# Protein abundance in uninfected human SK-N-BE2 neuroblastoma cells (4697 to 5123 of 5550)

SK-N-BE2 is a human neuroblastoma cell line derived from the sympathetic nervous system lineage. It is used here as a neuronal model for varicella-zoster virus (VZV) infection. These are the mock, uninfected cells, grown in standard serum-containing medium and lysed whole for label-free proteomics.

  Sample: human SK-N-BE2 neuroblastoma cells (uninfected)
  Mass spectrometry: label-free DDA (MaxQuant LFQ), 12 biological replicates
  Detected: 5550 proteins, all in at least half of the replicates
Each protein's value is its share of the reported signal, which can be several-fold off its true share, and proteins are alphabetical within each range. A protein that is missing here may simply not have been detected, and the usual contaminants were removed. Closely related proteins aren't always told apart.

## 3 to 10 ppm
  ABCB10 – ATP-binding cassette sub-family B member 10, mitochondrial
  ABHD16A – Phosphatidylserine lipase ABHD16A
  ABHD17B – Alpha/beta hydrolase domain-containing protein 17B
  ACBD5 – Acyl-CoA-binding domain-containing protein 5
  ACSS2 – Acetyl-coenzyme A synthetase, cytoplasmic
  ACTR5 – Actin-related protein 5
  AFTPH – Aftiphilin
  AGPAT3 – 1-acyl-sn-glycerol-3-phosphate acyltransferase gamma
  AHDC1 – Transcription factor Gibbin
  AK5 – Adenylate kinase isoenzyme 5
  ALAD – Delta-aminolevulinic acid dehydratase
  ALG3 – Dol-P-Man:Man(5)GlcNAc(2)-PP-Dol alpha-1,3-mannosyltransferase
  ANKRD28 – Serine/threonine-protein phosphatase 6 regulatory ankyrin repeat subunit A
  ANXA4 – Annexin A4
  ARB2A – Cotranscriptional regulator ARB2A
  ARHGEF1 – Rho guanine nucleotide exchange factor 1
  ARL14EP – ARL14 effector protein
  ARL6IP6 – ADP-ribosylation factor-like protein 6-interacting protein 6
  ARL8B – ADP-ribosylation factor-like protein 8B
  ARMCX1 – Armadillo repeat-containing X-linked protein 1
  ARNT – Aryl hydrocarbon receptor nuclear translocator
  ARSB – Arylsulfatase B
  ASH1L – Histone-lysine N-methyltransferase ASH1L
  ATAD5 – ATPase family AAA domain-containing protein 5
  ATAT1 – Alpha-tubulin N-acetyltransferase 1
  ATP5IF1 – ATPase inhibitor, mitochondrial
  ATP6AP2 – Renin receptor
  ATP8A1 – Phospholipid-transporting ATPase IA
  ATXN7L3B – Ataxin-7-like protein 3B
  AVEN – Cell death regulator Aven
  AVL9 – Late secretory pathway protein AVL9 homolog
  B4GAT1 – Beta-1,4-glucuronyltransferase 1
  BAG4 – BAG family molecular chaperone regulator 4
  BAP1 – Ubiquitin carboxyl-terminal hydrolase BAP1
  BCAS3 – BCAS3 microtubule associated cell migration factor
  BCL7C – B-cell CLL/lymphoma 7 protein family member C
  BCL9 – B-cell CLL/lymphoma 9 protein
  BDH2 – Dehydrogenase/reductase SDR family member 6
  BICD1 – Protein bicaudal D homolog 1
  BIRC5 – Baculoviral IAP repeat-containing protein 5
  BMPR1B – Bone morphogenetic protein receptor type-1B
  BNIP3 – BCL2/adenovirus E1B 19 kDa protein-interacting protein 3
  BNIP3L – BCL2/adenovirus E1B 19 kDa protein-interacting protein 3-like
  BPGM – Bisphosphoglycerate mutase
  BRAP – BRCA1-associated protein
  BRF1 – Transcription factor IIIB 90 kDa subunit
  BRSK2 – Serine/threonine-protein kinase BRSK2
  C1orf174 – UPF0688 protein C1orf174
  C1orf198 – Uncharacterized protein C1orf198
  C1orf21 – Uncharacterized protein C1orf21
  C2CD2L – Phospholipid transfer protein C2CD2L
  C5orf22 – UPF0489 protein C5orf22
  C6orf120 – UPF0669 protein C6orf120
  CAAP1 – Caspase activity and apoptosis inhibitor 1
  CACHD1 – VWFA and cache domain-containing protein 1
  CALCOCO2 – Calcium-binding and coiled-coil domain-containing protein 2
  CANT1 – Soluble calcium-activated nucleotidase 1
  CAPN5 – Calpain-5
  CASC3 – Protein CASC3
  CBR4 – 3-oxoacyl-[acyl-carrier-protein] reductase
  CCDC91 – Coiled-coil domain-containing protein 91
  CCDC93 – Coiled-coil domain-containing protein 93
  CCNA2 – Cyclin-A2
  CCNT2 – Cyclin-T2
  CCP110 – Centriolar coiled-coil protein of 110 kDa
  CD46 – Membrane cofactor protein
  CD55 – Complement decay-accelerating factor
  CD9 – CD9 antigen
  CDC20 – Cell division cycle protein 20 homolog
  CDC7 – Cell division cycle 7-related protein kinase
  CELF4 – CUGBP Elav-like family member 4
  CENPM – Centromere protein M
  CENPN – Centromere protein N
  CENPO – Centromere protein O
  CENPP – Centromere protein P
  CENPQ – Centromere protein Q
  CENPT – Centromere protein T
  CEP78 – Centrosomal protein of 78 kDa
  CHEK2 – Serine/threonine-protein kinase Chk2
  CHST14 – Carbohydrate sulfotransferase 14
  CLCN6 – H(+)/Cl(-) exchange transporter 6
  CLIP2 – CAP-Gly domain-containing linker protein 2
  CLK2 – Dual specificity protein kinase CLK2
  CLN3 – Battenin
  CLYBL – Citramalyl-CoA lyase, mitochondrial
  COA1 – Cytochrome c oxidase assembly factor 1 homolog
  COMMD1 – COMM domain-containing protein 1
  COMMD10 – COMM domain-containing protein 10
  COX7C – Cytochrome c oxidase subunit 7C, mitochondrial
  CRAT – Carnitine O-acetyltransferase
  CRIP1 – Cysteine-rich protein 1
  CRTC1 – CREB-regulated transcription coactivator 1
  CTHRC1 – Collagen triple helix repeat-containing protein 1
  CTIF – CBP80/20-dependent translation initiation factor
  CYB5R4 – Cytochrome b5 reductase 4
  DACH1 – Dachshund homolog 1
  DENND10/DENND10P1 – DENN domain-containing protein 10
  DGLUCY – D-glutamate cyclase, mitochondrial
  DGUOK – Deoxyguanosine kinase, mitochondrial
  DHRS4 – Dehydrogenase/reductase SDR family member 4
  DNAAF2 – Protein kintoun
  DNAJB12 – DnaJ homolog subfamily B member 12
  DNAJC1 – DnaJ homolog subfamily C member 1
  DNTTIP1 – Deoxynucleotidyltransferase terminal-interacting protein 1
  DOCK1 – Dedicator of cytokinesis protein 1
  DOT1L – Histone-lysine N-methyltransferase, H3 lysine-79 specific
  DPY19L1 – Protein C-mannosyl-transferase DPY19L1
  DROSHA – Ribonuclease 3
  DUSP11 – RNA/RNP complex-1-interacting phosphatase
  EFNA5 – Ephrin-A5
  ELOF1 – Transcription elongation factor 1 homolog
  EMC4 – ER membrane protein complex subunit 4
  EPB41L5 – Band 4.1-like protein 5
  EPS15 – Epidermal growth factor receptor substrate 15
  ERBIN – Erbin
  ERCC1 – DNA excision repair protein ERCC-1
  ERICH1 – Glutamate-rich protein 1
  EVL – Ena/VASP-like protein
  F8A1 – 40-kDa huntingtin-associated protein
  FAM114A1 – Protein NOXP20
  FAM177A1 – Protein FAM177A1
  FAM20B – Glycosaminoglycan xylosylkinase
  FAM3C – Protein FAM3C
  FAM83D – Protein FAM83D
  FAM8A1 – Protein FAM8A1
  FHIP2A – FHF complex subunit HOOK interacting protein 2A
  FIGNL1 – Fidgetin-like protein 1
  FRMD3 – FERM domain-containing protein 3
  FTSJ1 – tRNA (cytidine(32)/guanosine(34)-2'-O)-methyltransferase
  FUT8 – Alpha-(1,6)-fucosyltransferase
  GALE – UDP-glucose 4-epimerase
  GALK2 – N-acetylgalactosamine kinase
  GCC2 – GRIP and coiled-coil domain-containing protein 2
  GDAP2 – Ganglioside-induced differentiation-associated protein 2
  GGA2 – ADP-ribosylation factor-binding protein GGA2
  GMDS – GDP-mannose 4,6 dehydratase
  GMEB1 – Glucocorticoid modulatory element-binding protein 1
  GNAZ – Guanine nucleotide-binding protein G(z) subunit alpha
  GOLT1B – Vesicle transport protein GOT1B
  GPALPP1 – GPALPP motifs-containing protein 1
  GPC2 – Glypican-2
  GPS2 – G protein pathway suppressor 2
  GREM1 – Gremlin-1
  GRPEL2 – GrpE protein homolog 2, mitochondrial
  GTF2A1 – Transcription initiation factor IIA subunit 1
  GTF2H1 – General transcription factor IIH subunit 1
  GTF2H3 – General transcription factor IIH subunit 3
  H2AX – Histone H2AX
  HAUS3 – HAUS augmin-like complex subunit 3
  HAUS4 – HAUS augmin-like complex subunit 4
  HAUS5 – HAUS augmin-like complex subunit 5
  HAUS8 – HAUS augmin-like complex subunit 8
  HDAC8 – Histone deacetylase 8
  HEBP1 – Heme-binding protein 1
  HECTD3 – E3 ubiquitin-protein ligase HECTD3
  HERC1 – Probable E3 ubiquitin-protein ligase HERC1
  HJURP – Holliday junction recognition protein
  IKBKB – Inhibitor of nuclear factor kappa-B kinase subunit beta
  IL13RA2 – Interleukin-13 receptor subunit alpha-2
  INO80E – INO80 complex subunit E
  INPP4A – Inositol polyphosphate-4-phosphatase type I A
  INPP5K – Inositol polyphosphate 5-phosphatase K
  IQGAP3 – Ras GTPase-activating-like protein IQGAP3
  ITGA1 – Integrin alpha-1
  ITGA2 – Integrin alpha-2
  JADE1 – Protein Jade-1
  JAGN1 – Protein jagunal homolog 1
  JUNB – Transcription factor JunB
  JUND – Transcription factor JunD
  KCTD1 – BTB/POZ domain-containing protein KCTD1
  KHDC4 – KH homology domain-containing protein 4
  KIF13B – Kinesin-like protein KIF13B
  KIF3C – Kinesin-like protein KIF3C
  KLF16 – Krueppel-like factor 16
  KMT5B – Histone-lysine N-methyltransferase KMT5B
  L3MBTL2 – Lethal(3)malignant brain tumor-like protein 2
  LEPR – Leptin receptor
  LGALS8 – Galectin-8
  LIPA – Lysosomal acid lipase/cholesteryl ester hydrolase
  LPP – Lipoma-preferred partner
  LSM11 – U7 snRNA-associated Sm-like protein LSm11
  LYRM2 – LYR motif-containing protein 2
  LZTS1 – Leucine zipper putative tumor suppressor 1
  MAFF – Transcription factor MafF
  MAFG/MAFK – Transcription factor MafG
  MAGI3 – Membrane-associated guanylate kinase, WW and PDZ domain-containing protein 3
  MAGT1 – Dolichyl-diphosphooligosaccharide--protein glycosyltransferase subunit MAGT1
  MAP2K3 – Dual specificity mitogen-activated protein kinase kinase 3
  MCEE – Methylmalonyl-CoA epimerase, mitochondrial
  MEAK7 – MTOR-associated protein MEAK7
  MED10 – Mediator of RNA polymerase II transcription subunit 10
  MED18 – Mediator of RNA polymerase II transcription subunit 18
  MED22 – Mediator of RNA polymerase II transcription subunit 22
  MED8 – Mediator of RNA polymerase II transcription subunit 8
  METTL17 – Ribosome assembly protein METTL17, mitochondrial
  MFSD10 – Major facilitator superfamily domain-containing protein 10
  MID1IP1 – Mid1-interacting protein 1
  MIEN1 – Migration and invasion enhancer 1
  MIER1 – Mesoderm induction early response protein 1
  MKLN1 – Muskelin
  MLLT10 – Protein AF-10
  MOB2 – MOB kinase activator 2
  MPLKIP – M-phase-specific PLK1-interacting protein
  MRFAP1 – MORF4 family-associated protein 1
  MRGBP – MRG/MORF4L-binding protein
  MTERF4 – Transcription termination factor 4, mitochondrial
  MTMR2 – Phosphatidylinositol-3,5-bisphosphate 3-phosphatase MTMR2
  MTSS2 – Protein MTSS 2
  MYD88 – Myeloid differentiation primary response protein MyD88
  MZT2A/MZT2B – Mitotic-spindle organizing protein 2A
  NAA30 – N-alpha-acetyltransferase 30
  NAB2 – NGFI-A-binding protein 2
  NAF1 – H/ACA ribonucleoprotein complex non-core subunit NAF1
  NARF – Nuclear prelamin A recognition factor
  NDUFAF6 – NADH dehydrogenase (ubiquinone) complex I, assembly factor 6
  NECAP1 – Adaptin ear-binding coat-associated protein 1
  NEDD4L – E3 ubiquitin-protein ligase NEDD4-like
  NEU1 – Sialidase-1
  NFX1 – Transcriptional repressor NF-X1
  NGRN – Neugrin
  NKIRAS2 – NF-kappa-B inhibitor-interacting Ras-like protein 2
  NOL12 – Nucleolar protein 12
  NOM1 – Nucleolar MIF4G domain-containing protein 1
  NR2C2 – Nuclear receptor subfamily 2 group C member 2
  NRDE2 – Nuclear exosome regulator NRDE2
  NRGN – Neurogranin
  NSMCE2 – E3 SUMO-protein ligase NSE2
  NUB1 – NEDD8 ultimate buster 1
  NUDT4 – Diphosphoinositol polyphosphate phosphohydrolase 2
  NUMBL – Numb-like protein
  OARD1 – ADP-ribose glycohydrolase OARD1
  ODF2 – Outer dense fiber protein 2
  OGFOD3 – 2-oxoglutarate and iron-dependent oxygenase domain-containing protein 3
  OTUD7B – OTU domain-containing protein 7B
  OTULINL – Inactive ubiquitin thioesterase OTULINL
  P4HA2 – Prolyl 4-hydroxylase subunit alpha-2
  PDF – Peptide deformylase, mitochondrial
  PDPK1/PDPK2P – 3-phosphoinositide-dependent protein kinase 1
  PEX1 – Peroxisomal ATPase PEX1
  PEX11B – Peroxisomal membrane protein 11B
  PEX16 – Peroxisomal membrane protein PEX16
  PHC3 – Polyhomeotic-like protein 3
  PHF20L1 – PHD finger protein 20-like protein 1
  PHF23 – PHD finger protein 23
  PHKA1 – Phosphorylase b kinase regulatory subunit alpha, skeletal muscle isoform
  PIGO – GPI ethanolamine phosphate transferase 3, catalytic subunit
  PJA2 – E3 ubiquitin-protein ligase Praja-2
  PLEKHA1 – Pleckstrin homology domain-containing family A member 1
  PLXNA3 – Plexin-A3
  PMS1 – PMS1 protein homolog 1
  PNKD – Probable thioesterase PNKD
  PNPLA2 – Patatin-like phospholipase domain-containing protein 2
  PODXL – Podocalyxin
  POLE2 – DNA polymerase epsilon subunit 2
  POLE4 – DNA polymerase epsilon subunit 4
  POLR2F – DNA-directed RNA polymerases I, II, and III subunit RPABC2
  POM121C – Nuclear envelope pore membrane protein POM 121C
  PPCS – Phosphopantothenate--cysteine ligase
  PPP1R21 – Protein phosphatase 1 regulatory subunit 21
  PPP6R2 – Serine/threonine-protein phosphatase 6 regulatory subunit 2
  PRKD3 – Serine/threonine-protein kinase D3
  PRMT9 – Protein arginine N-methyltransferase 9
  PRNP – Major prion protein
  PRR11 – Proline-rich protein 11
  PSMG4 – Proteasome assembly chaperone 4
  PTBP2 – Polypyrimidine tract-binding protein 2
  PURA – Transcriptional activator protein Pur-alpha
  PXN – Paxillin
  RAB22A – Ras-related protein Rab-22A
  RAB24 – Ras-related protein Rab-24
  RAB5A – Ras-related protein Rab-5A
  RAB8B – Ras-related protein Rab-8B
  RABGEF1 – Rab5 GDP/GTP exchange factor
  RAD18 – E3 ubiquitin-protein ligase RAD18
  RARS2 – Probable arginine--tRNA ligase, mitochondrial
  RASA1 – Ras GTPase-activating protein 1
  RBIS – Ribosomal biogenesis factor
  RBM5 – RNA-binding protein 5
  RBMS3 – RNA-binding motif, single-stranded-interacting protein 3
  RDH13 – Retinol dehydrogenase 13
  REEP3 – Receptor expression-enhancing protein 3
  REL – Proto-oncogene c-Rel
  RETSAT – All-trans-retinol 13,14-reductase
  REV3L – DNA polymerase zeta catalytic subunit
  RFX3 – Transcription factor RFX3
  RFXAP – Regulatory factor X-associated protein
  RILPL1 – RILP-like protein 1
  RIMOC1 – RAB7A-interacting MON1-CCZ1 complex subunit 1
  RIPOR1 – Rho family-interacting cell polarization regulator 1
  RLIG1 – RNA ligase 1
  RMI1 – RecQ-mediated genome instability protein 1
  RMND5A – E3 ubiquitin-protein transferase RMND5A
  RNASEH1 – Ribonuclease H1
  RNF13 – E3 ubiquitin-protein ligase RNF13
  RNF170 – E3 ubiquitin-protein ligase RNF170
  RNPC3 – RNA-binding region-containing protein 3
  ROBO1 – Roundabout homolog 1
  SARAF – Store-operated calcium entry-associated regulatory factor
  SBF1 – Myotubularin-related protein 5
  SC5D – Lathosterol oxidase
  SCAI – Protein SCAI
  SCAMP4 – Secretory carrier-associated membrane protein 4
  SCAPER – S phase cyclin A-associated protein in the endoplasmic reticulum
  SCD5 – Stearoyl-CoA desaturase 5
  SDCCAG8 – Serologically defined colon cancer antigen 8
  SDHD – Succinate dehydrogenase [ubiquinone] cytochrome b small subunit, mitochondrial
  SECISBP2 – Selenocysteine insertion sequence-binding protein 2
  SELENOF – Selenoprotein F
  SEMA4C – Semaphorin-4C
  SERINC1 – Serine incorporator 1
  SETX – Probable helicase senataxin
  SGF29 – SAGA-associated factor 29
  SHANK2 – SH3 and multiple ankyrin repeat domains protein 2
  SHD – SH2 domain-containing adapter protein D
  SHPK – Sedoheptulokinase
  SLC16A3 – Monocarboxylate transporter 4
  SLC25A46 – Mitochondrial outer membrane protein SLC25A46
  SLC37A4 – Glucose-6-phosphate exchanger SLC37A4
  SLC4A7 – Sodium bicarbonate cotransporter 3
  SLC6A6 – Sodium- and chloride-dependent taurine transporter
  SLC7A1 – High affinity cationic amino acid transporter 1
  SLC7A14 – Solute carrier family 7 member 14
  SLC7A6 – Y+L amino acid transporter 2
  SLC8A1 – Sodium/calcium exchanger 1
  SMG7 – Nonsense-mediated mRNA decay factor SMG7
  SMYD2 – N-lysine methyltransferase SMYD2
  SPDL1 – Protein Spindly
  SRA1 – Steroid receptor RNA activator 1
  SRGAP1 – SLIT-ROBO Rho GTPase-activating protein 1
  SS18L1 – Calcium-responsive transactivator
  STAM2 – Signal transducing adapter molecule 2
  STARD7 – StAR-related lipid transfer protein 7, mitochondrial
  STK11IP – Serine/threonine-protein kinase 11-interacting protein
  STX16 – Syntaxin-16
  STX17 – Syntaxin-17
  SUPT7L – STAGA complex 65 subunit gamma
  SYNE3 – Nesprin-3
  SYNGR1 – Synaptogyrin-1
  SYNGR2 – Synaptogyrin-2
  SYVN1 – E3 ubiquitin-protein ligase synoviolin
  SZRD1 – SUZ RNA-binding domain-containing
  TADA1 – Transcriptional adapter 1
  TAF5L – TAF5-like RNA polymerase II p300/CBP-associated factor-associated factor 65 kDa subunit 5L
  TAF8 – Transcription initiation factor TFIID subunit 8
  TANC2 – Protein TANC2
  TAOK2 – Serine/threonine-protein kinase TAO2
  TAOK3 – Serine/threonine-protein kinase TAO3
  TBP/TBPL2 – TATA-box-binding protein
  TBX2 – T-box transcription factor TBX2
  TDRD1 – Tudor domain-containing protein 1
  TDRD3 – Tudor domain-containing protein 3
  TEX2 – Testis-expressed protein 2
  TEX264 – Testis-expressed protein 264
  THTPA – Thiamine-triphosphatase
  TIGAR – Fructose-2,6-bisphosphatase TIGAR
  TIMM10B – Mitochondrial import inner membrane translocase subunit Tim10 B
  TIMM17B – Mitochondrial import inner membrane translocase subunit Tim17-B
  TIMM22 – Mitochondrial import inner membrane translocase subunit Tim22
  TJAP1 – Tight junction-associated protein 1
  TMED3 – Transmembrane emp24 domain-containing protein 3
  TMEM167A – Protein kish-A
  TMEM9 – Proton-transporting V-type ATPase complex assembly regulator TMEM9
  TMUB2 – Transmembrane and ubiquitin-like domain-containing protein 2
  TMX2 – Thioredoxin-related transmembrane protein 2
  TNIP1 – TNFAIP3-interacting protein 1
  TNRC6B – Trinucleotide repeat-containing gene 6B protein
  TNRC6C – Trinucleotide repeat-containing gene 6C protein
  TOMM6 – Mitochondrial import receptor subunit TOM6 homolog
  TOR1A – Torsin-1A
  TOR3A – Torsin-3A
  TOX – Thymocyte selection-associated high mobility group box protein TOX
  TPRKB – EKC/KEOPS complex subunit TPRKB
  TRAF2 – TNF receptor-associated factor 2
  TRAPPC12 – Trafficking protein particle complex subunit 12
  TRAPPC6B – Trafficking protein particle complex subunit 6B
  TRIM41 – E3 ubiquitin-protein ligase TRIM41
  TRIM65 – E3 ubiquitin-protein ligase TRIM65
  TRIM9 – E3 ubiquitin-protein ligase TRIM9
  TRIQK – Triple QxxK/R motif-containing protein
  TRMU – Mitochondrial tRNA-specific 2-thiouridylase 1
  TSPAN13 – Tetraspanin-13
  TTC13 – Tetratricopeptide repeat protein 13
  TTF1 – Transcription termination factor 1
  TTI2 – TELO2-interacting protein 2
  TUT1 – Speckle targeted PIP5K1A-regulated poly(A) polymerase
  TUT7 – Terminal uridylyltransferase 7
  UBAP1 – Ubiquitin-associated protein 1
  UBE2A – Ubiquitin-conjugating enzyme E2 A
  UBE2J1 – Ubiquitin-conjugating enzyme E2 J1
  UBN1 – Ubinuclein-1
  UBN2 – Ubinuclein-2
  USE1 – Vesicle transport protein USE1
  USF1 – Upstream stimulatory factor 1
  USP13 – Ubiquitin carboxyl-terminal hydrolase 13
  USP16 – Ubiquitin carboxyl-terminal hydrolase 16
  VANGL2 – Vang-like protein 2
  VASP – Vasodilator-stimulated phosphoprotein
  VIPAS39 – Spermatogenesis-defective protein 39 homolog
  VPS36 – Vacuolar protein-sorting-associated protein 36
  VPS37B – Vacuolar protein sorting-associated protein 37B
  WARS2 – Tryptophan--tRNA ligase, mitochondrial
  WDCP – WD repeat and coiled-coil-containing protein
  WDR45B – WD repeat domain phosphoinositide-interacting protein 3
  WDR6 – tRNA (34-2'-O)-methyltransferase regulator WDR6
  WDR91 – WD repeat-containing protein 91
  WDSUB1 – WD repeat, SAM and U-box domain-containing protein 1
  WIPF2 – WAS/WASL-interacting protein family member 2
  WNK2 – Serine/threonine-protein kinase WNK2
  XPNPEP3 – Xaa-Pro aminopeptidase 3
  YBEY – Endoribonuclease YbeY
  YEATS2 – YEATS domain-containing protein 2
  YJU2B – Probable splicing factor YJU2B
  ZBTB11 – Zinc finger and BTB domain-containing protein 11
  ZBTB14 – Zinc finger and BTB domain-containing protein 14
  ZC3H6 – Zinc finger CCCH domain-containing protein 6
  ZC3H8 – Zinc finger CCCH domain-containing protein 8
  ZEB2 – Zinc finger E-box-binding homeobox 2
  ZFC3H1 – Zinc finger C3H1 domain-containing protein
  ZFP64 – Zinc finger protein 64
  ZNF106 – Zinc finger protein 106
  ZNF516 – Zinc finger protein 516
  ZNF536 – Zinc finger protein 536
  ZNF592 – Zinc finger protein 592
  ZNF608 – Zinc finger protein 608
  ZNF618 – Zinc finger protein 618
  ZNHIT3 – Zinc finger HIT domain-containing protein 3
  ZNHIT6 – Box C/D snoRNA protein 1